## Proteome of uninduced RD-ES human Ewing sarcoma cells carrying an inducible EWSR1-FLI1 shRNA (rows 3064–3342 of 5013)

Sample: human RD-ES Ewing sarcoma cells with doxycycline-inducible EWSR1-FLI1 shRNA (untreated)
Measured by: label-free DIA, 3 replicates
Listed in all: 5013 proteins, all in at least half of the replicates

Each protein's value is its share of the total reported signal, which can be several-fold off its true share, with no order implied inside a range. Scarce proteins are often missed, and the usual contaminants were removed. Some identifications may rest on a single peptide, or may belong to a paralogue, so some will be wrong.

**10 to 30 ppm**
AAR2, Protein AAR2 homolog
ABT1, Activator of basal transcription 1
ACADSB, Short/branched chain specific acyl-CoA dehydrogenase, mitochondrial
ADO, 2-aminoethanethiol dioxygenase
AGPAT5, 1-acyl-sn-glycerol-3-phosphate acyltransferase epsilon
AK6, Adenylate kinase isoenzyme 6
ALDH4A1, Delta-1-pyrroline-5-carboxylate dehydrogenase, mitochondrial
ALDH5A1, Succinate-semialdehyde dehydrogenase, mitochondrial
AP1S1, AP-1 complex subunit sigma-1A
APIP, Methylthioribulose-1-phosphate dehydratase
APOO, MICOS complex subunit MIC26
ARF1, ADP-ribosylation factor 1
ARID2, AT-rich interactive domain-containing protein 2
ARL2, ADP-ribosylation factor-like protein 2
ATG5, Autophagy protein 5
ATP13A1, Endoplasmic reticulum transmembrane helix translocase
ATP4A, Potassium-transporting ATPase alpha chain 1
BABAM1, BRISC and BRCA1-A complex member 1
BDH2, Dehydrogenase/reductase SDR family member 6
BGN, Biglycan
BRAT1, Integrator complex assembly factor BRAT1
CACUL1, CDK2-associated and cullin domain-containing protein 1
CASP4, Caspase-4
CCDC28A, Coiled-coil domain-containing protein 28A
CCDC43, Coiled-coil domain-containing protein 43
CD248, Endosialin
CD63, CD63 antigen
CDC42EP4, Cdc42 effector protein 4
CDK7, Cyclin-dependent kinase 7
CEP43, Centrosomal protein 43
CHAMP1, Chromosome alignment-maintaining phosphoprotein 1
CHD1L, Chromodomain-helicase-DNA-binding protein 1-like
CHMP2B, Charged multivesicular body protein 2b
CIAO2B, Cytosolic iron-sulfur assembly component 2B
CKAP2, Cytoskeleton-associated protein 2
CNOT10, CCR4-NOT transcription complex subunit 10
CNOT9, CCR4-NOT transcription complex subunit 9
CNP, 2',3'-cyclic-nucleotide 3'-phosphodiesterase
COG8, Conserved oligomeric Golgi complex subunit 8
COIL, Coilin
COL18A1, Collagen alpha-1(XVIII) chain
COMMD8, COMM domain-containing protein 8
CPNE8, Copine-8
CSNK1A1, Casein kinase I isoform alpha
CSRP3, Cysteine and glycine-rich protein 3
CWC22, Pre-mRNA-splicing factor CWC22 homolog
CYFIP2, Cytoplasmic FMR1-interacting protein 2
CYTH2, Cytohesin-2
DCTD, Deoxycytidylate deaminase
DCXR, L-xylulose reductase
DDX28, Probable ATP-dependent RNA helicase DDX28
DDX49, Probable ATP-dependent RNA helicase DDX49
DGKZ, Diacylglycerol kinase zeta
DHRS7, Dehydrogenase/reductase SDR family member 7
DNAH9, Dynein axonemal heavy chain 9
DNAJC17, DnaJ homolog subfamily C member 17
DPAGT1, UDP-N-acetylglucosamine--dolichyl-phosphate N-acetylglucosaminephosphotransferase
DPYSL4, Dihydropyrimidinase-related protein 4
DYNLT1, Dynein light chain Tctex-type 1
ECSIT, Evolutionarily conserved signaling intermediate in Toll pathway, mitochondrial
EIF2AK4, eIF-2-alpha kinase GCN2
EPHA3, Ephrin type-A receptor 3
ERCC2, General transcription and DNA repair factor IIH helicase subunit XPD
EXOC2, Exocyst complex component 2
EXOSC5, Exosome complex component RRP46
FAM162A, Protein FAM162A
FBXL18, F-box/LRR-repeat protein 18
FIP1L1, Pre-mRNA 3'-end-processing factor FIP1
FKBP9, Peptidyl-prolyl cis-trans isomerase FKBP9
FMNL3, Formin-like protein 3
FNTB, Protein farnesyltransferase subunit beta
FOXRED1, FAD-dependent oxidoreductase domain-containing protein 1
FRYL, Protein furry homolog-like
GAK, Cyclin-G-associated kinase
GCC2, GRIP and coiled-coil domain-containing protein 2
GDPD5, Glycerophosphodiester phosphodiesterase domain-containing protein 5
GLYR1, Cytokine-like nuclear factor N-PAC
GMIP, GEM-interacting protein
GMNN, Geminin
GMPPB, Mannose-1-phosphate guanylyltransferase catalytic subunit beta
GOLPH3, Golgi phosphoprotein 3
GOLT1B, Vesicle transport protein GOT1B
GOPC, Golgi-associated PDZ and coiled-coil motif-containing protein
GSK3A, Glycogen synthase kinase-3 alpha
GSTM4, Glutathione S-transferase Mu 4
GSTT1, Glutathione S-transferase theta-1
GTF2E1, General transcription factor IIE subunit 1
GTF2E2, Transcription initiation factor IIE subunit beta
GTSE1, G2 and S phase-expressed protein 1
GUK1, Guanylate kinase
H2AC21, Histone H2A type 2-B
HEATR6, HEAT repeat-containing protein 6
HEBP1, Heme-binding protein 1
HMBS, Porphobilinogen deaminase
HMMR, Hyaluronan mediated motility receptor
ICAM3, Intercellular adhesion molecule 3
IFT172, Intraflagellar transport protein 172 homolog
IMP3, U3 small nucleolar ribonucleoprotein protein IMP3
IMP4, U3 small nucleolar ribonucleoprotein protein IMP4
IRF2BP2, Interferon regulatory factor 2-binding protein 2
IRF6, Interferon regulatory factor 6
ISYNA1, Inositol-3-phosphate synthase 1
ITGA2, Integrin alpha-2
ITPK1, Inositol-tetrakisphosphate 1-kinase
ITSN1, Intersectin-1
IVNS1ABP, Influenza virus NS1A-binding protein
KCMF1, E3 ubiquitin-protein ligase KCMF1
KIDINS220, Kinase D-interacting substrate of 220 kDa
KIF13B, Kinesin-like protein KIF13B
KMT2A, Histone-lysine N-methyltransferase 2A
LAMTOR1, Ragulator complex protein LAMTOR1
LRRC57, Leucine-rich repeat-containing protein 57
LRWD1, Leucine-rich repeat and WD repeat-containing protein 1
LYPLAL1, Lysophospholipase-like protein 1
LYRM7, Complex III assembly factor LYRM7
MAP3K7, Mitogen-activated protein kinase kinase kinase 7
MAPK8IP3, C-Jun-amino-terminal kinase-interacting protein 3
MARCHF5, E3 ubiquitin-protein ligase MARCHF5
METTL13, eEF1A lysine and N-terminal methyltransferase
MORF4L1, Mortality factor 4-like protein 1
MRPL12, Large ribosomal subunit protein bL12m
MRPL17, Large ribosomal subunit protein bL17m
MRPL41, Large ribosomal subunit protein mL41
MRPL47, Large ribosomal subunit protein uL29m
MRPS31, Small ribosomal subunit protein mS31
MRPS35, Small ribosomal subunit protein mS35
MT-ATP6, ATP synthase F(0) complex subunit a
MVK, Mevalonate kinase
MYL12A, Myosin regulatory light chain 12A
MYO5C, Unconventional myosin-Vc
MYSM1, Deubiquitinase MYSM1
NAA30, N-alpha-acetyltransferase 30
NAA35, N-alpha-acetyltransferase 35, NatC auxiliary subunit
NAIP, Baculoviral IAP repeat-containing protein 1
NCBP3, Nuclear cap-binding protein subunit 3
NCK1, SH2/SH3 adapter protein NCK1
NDC1, Nucleoporin NDC1
NDUFA7, NADH dehydrogenase [ubiquinone] 1 alpha subcomplex subunit 7
NDUFA8, NADH dehydrogenase [ubiquinone] 1 alpha subcomplex subunit 8
NDUFB6, NADH dehydrogenase [ubiquinone] 1 beta subcomplex subunit 6
NDUFB9, NADH dehydrogenase [ubiquinone] 1 beta subcomplex subunit 9
NDUFS8, NADH dehydrogenase [ubiquinone] iron-sulfur protein 8, mitochondrial
NECAP1, Adaptin ear-binding coat-associated protein 1
NEK7, Serine/threonine-protein kinase Nek7
NF2, Merlin
NFKB1, Nuclear factor NF-kappa-B p105 subunit
NGFR, Tumor necrosis factor receptor superfamily member 16
NHERF1, Na(+)/H(+) exchange regulatory cofactor NHE-RF1
NOL9, Polynucleotide 5'-hydroxyl-kinase NOL9
NOP10, H/ACA ribonucleoprotein complex subunit 3
NRCAM, Neuronal cell adhesion molecule
NRP1, Neuropilin-1
NT5C3A, Cytosolic 5'-nucleotidase 3A
NTPCR, Cancer-related nucleoside-triphosphatase
NUBP1, Cytosolic Fe-S cluster assembly factor NUBP1
NUDCD3, NudC domain-containing protein 3
NUDT3, Diphosphoinositol polyphosphate phosphohydrolase 1
NUF2, Kinetochore protein Nuf2
NUMB, Protein numb homolog
OSBPL11, Oxysterol-binding protein-related protein 11
OVCA2, Esterase OVCA2
OXA1L, Mitochondrial inner membrane protein OXA1L
PACS1, Phosphofurin acidic cluster sorting protein 1
PAPSS2, Bifunctional 3'-phosphoadenosine 5'-phosphosulfate synthase 2
PATL1, Protein PAT1 homolog 1
PCLO, Protein piccolo
PDCD2L, Programmed cell death protein 2-like
PDK4, [Pyruvate dehydrogenase (acetyl-transferring)] kinase isozyme 4, mitochondrial
PDXP, Chronophin
PHACTR4, Phosphatase and actin regulator 4
PHF5A, PHD finger-like domain-containing protein 5A
PHLDB2, Pleckstrin homology-like domain family B member 2
PIGS, GPI-anchor transamidase component PIGS
PIP4K2C, Phosphatidylinositol 5-phosphate 4-kinase type-2 gamma
PIR, Pirin
POGLUT2, Protein O-glucosyltransferase 2
POLE, DNA polymerase epsilon catalytic subunit A
POLL, DNA polymerase lambda
POLR1E, DNA-directed RNA polymerase I subunit RPA49
POLR2G, DNA-directed RNA polymerase II subunit RPB7
PPAN, Suppressor of SWI4 1 homolog
PPM1A, Protein phosphatase 1A
PPP1R9B, Neurabin-2
PPP2R5C, Serine/threonine-protein phosphatase 2A 56 kDa regulatory subunit gamma isoform
PRKACB, cAMP-dependent protein kinase catalytic subunit beta
PRKCB, Protein kinase C beta type
PRPF38A, Pre-mRNA-splicing factor 38A
PRRC2B, Protein PRRC2B
PRTFDC1, Phosphoribosyltransferase domain-containing protein 1
PTBP3, Polypyrimidine tract-binding protein 3
PTTG1IP, Pituitary tumor-transforming gene 1 protein-interacting protein
PURB, Transcriptional regulator protein Pur-beta
PXN, Paxillin
PYGM, Glycogen phosphorylase, muscle form
QDPR, Dihydropteridine reductase
RAB11FIP1, Rab11 family-interacting protein 1
RAB5B, Ras-related protein Rab-5B
RABEPK, Rab9 effector protein with kelch motifs
RABGAP1L, Rab GTPase-activating protein 1-like
RABGGTA, Geranylgeranyl transferase type-2 subunit alpha
RABGGTB, Geranylgeranyl transferase type-2 subunit beta
RAP1B, Ras-related protein Rap-1b
RBMS2, RNA-binding motif, single-stranded-interacting protein 2
RENBP, N-acylglucosamine 2-epimerase
RNASEH2A, Ribonuclease H2 subunit A
RNASEH2B, Ribonuclease H2 subunit B
RNF114, E3 ubiquitin-protein ligase RNF114
RPL36A, Large ribosomal subunit protein eL42
RPS6KA4, Ribosomal protein S6 kinase alpha-4
RRP7A, Ribosomal RNA-processing protein 7 homolog A
RSL24D1, Probable ribosome biogenesis protein RLP24
RSRC2, Arginine/serine-rich coiled-coil protein 2
RTF2, Replication termination factor 2
SAP30BP, SAP30-binding protein
SEC62, Translocation protein SEC62
SERPINE1, Plasminogen activator inhibitor 1
SH3D19, SH3 domain-containing protein 19
SH3PXD2B, SH3 and PX domain-containing protein 2B
SHPK, Sedoheptulokinase
SLAIN2, SLAIN motif-containing protein 2
SLC25A1, Tricarboxylate transport protein, mitochondrial
SLC25A10, Mitochondrial dicarboxylate carrier
SLC25A22, Mitochondrial glutamate carrier 1
SLC35B2, Adenosine 3'-phospho 5'-phosphosulfate transporter 1
SLC38A10, Solute carrier family 38 member 10
SLC41A3, Solute carrier family 41 member 3
SMARCD2, SWI/SNF-related matrix-associated actin-dependent regulator of chromatin subfamily D member 2
SMN1, Survival motor neuron protein
SMYD5, Protein-lysine N-trimethyltransferase SMYD5
SNF8, Vacuolar-sorting protein SNF8
SNRPC, U1 small nuclear ribonucleoprotein C
SPAG7, Sperm-associated antigen 7
SPEN, Msx2-interacting protein
SPIN1, Spindlin-1
SPOUT1, 28S rRNA (uridine-N(3))-methyltransferase
SRFBP1, Serum response factor-binding protein 1
STAU2, Double-stranded RNA-binding protein Staufen homolog 2
STRN3, Striatin-3
STX8, Syntaxin-8
STXBP3, Syntaxin-binding protein 3
SUCLG2, Succinate--CoA ligase [GDP-forming] subunit beta, mitochondrial
SYNJ2, Synaptojanin-2
TBC1D22A, TBC1 domain family member 22A
TBC1D4, TBC1 domain family member 4
TCAF1, TRPM8 channel-associated factor 1
TELO2, Telomere length regulation protein TEL2 homolog
TEX2, Testis-expressed protein 2
THYN1, Thymocyte nuclear protein 1
TMEM245, Transmembrane protein 245
TMT1B, Thiol S-methyltransferase TMT1B
TOMM20, Mitochondrial import receptor subunit TOM20 homolog
TOP3B, DNA topoisomerase 3-beta-1
TP53BP2, Apoptosis-stimulating of p53 protein 2
TRAPPC4, Trafficking protein particle complex subunit 4
TRIM5, Tripartite motif-containing protein 5
TRIR, Telomerase RNA component interacting RNase
TRMT2B, tRNA (uracil-5-)-methyltransferase homolog B
TSEN15, tRNA-splicing endonuclease subunit Sen15
TSPYL5, Testis-specific Y-encoded-like protein 5
TTC5, Tetratricopeptide repeat protein 5
TXNDC9, Thioredoxin domain-containing protein 9
UAP1L1, UDP-N-acetylhexosamine pyrophosphorylase-like protein 1
UBE2G2, Ubiquitin-conjugating enzyme E2 G2
UBE2R2, Ubiquitin-conjugating enzyme E2 R2
UBL5, Ubiquitin-like protein 5
UCHL3, Ubiquitin carboxyl-terminal hydrolase isozyme L3
UFSP2, Ufm1-specific protease 2
UPF2, Regulator of nonsense transcripts 2
UQCR10, Cytochrome b-c1 complex subunit 9
URB2, Unhealthy ribosome biogenesis protein 2 homolog
VPS18, Vacuolar protein sorting-associated protein 18 homolog
VPS25, Vacuolar protein-sorting-associated protein 25
WDR75, WD repeat-containing protein 75
WRNIP1, ATPase WRNIP1
XPO4, Exportin-4
XPO6, Exportin-6
ZC3HC1, Zinc finger C3HC-type protein 1
ZNF787, Zinc finger protein 787
ZNHIT6, Box C/D snoRNA protein 1